**SM 42:1**

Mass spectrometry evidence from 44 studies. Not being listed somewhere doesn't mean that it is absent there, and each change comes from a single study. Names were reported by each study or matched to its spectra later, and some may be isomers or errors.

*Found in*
• blood plasma (Homo sapiens): 10 studies
• blood serum (Homo sapiens): 4 studies
• sciatic nerve (Mus musculus): 3 studies
• Huh-7 Lok cells (Homo sapiens): 2 studies
• Hep3B cells (Homo sapiens): 2 studies
• kidney (Mus musculus): 2 studies
• blood plasma (Mus musculus): 2 studies
• retina (Mus musculus): 2 studies
• right ventricle (Ovis aries): 2 studies
• eggs (Aedes albopictus): 1 study
• blood plasma (Canis lupus familiaris): 1 study
• Huh7 cells (Homo sapiens): 1 study
• subcutaneous adipose tissue (Homo sapiens): 1 study
• GSC 8-11 cells (Homo sapiens): 1 study
• pancreatic cyst fluid (Homo sapiens): 1 study
• skeletal muscle (Homo sapiens): 1 study
• muscle (Homo sapiens): 1 study
• prostate (Homo sapiens): 1 study
• umbilical cord blood plasma (Homo sapiens): 1 study
• cord blood plasma (Homo sapiens): 1 study
• adipose stem cells (Homo sapiens): 1 study
• A549 cells (Homo sapiens): 1 study
• liver (Mus musculus): 1 study
• dorsal root ganglion (Mus musculus): 1 study
• macrophages (Mus musculus): 1 study
• skeletal muscle (Mus musculus): 1 study
• lung airways (Mus musculus): 1 study
• paw skin (Mus musculus): 1 study
• blood plasma (Rattus norvegicus): 1 study
• supraspinatus muscle (Rattus norvegicus): 1 study
• distal colon (Rattus norvegicus): 1 study
• colon (Rattus norvegicus): 1 study
• intestinal neoplasm (Rattus norvegicus): 1 study

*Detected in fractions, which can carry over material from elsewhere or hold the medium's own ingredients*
• blood plasma, lipoprotein fractions (Mus musculus): 1 study

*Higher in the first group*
• infarct region 3 h after ischemia/reperfusion vs sham control — left ventricle heart tissue of mice — 1.5-fold (n=6)
• infarct region 24 h after ischemia/reperfusion vs sham control — left ventricle heart tissue of mice — 1.8-fold (n=6)
• infarct region 3 days after ischemia/reperfusion vs sham control — left ventricle heart tissue of mice — 1.9-fold (n=6)
• border region 3 days after ischemia/reperfusion vs sham control — left ventricle heart tissue of mice — 1.7-fold (n=6)

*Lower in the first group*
• db/db diabetic vs db/m control — blood plasma of mice — 2.1-fold (n=5)

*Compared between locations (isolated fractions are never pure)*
• infarct vs remote region 3 days after ischemia/reperfusion — left ventricle heart tissue of mice — 1.7-fold higher (n=6)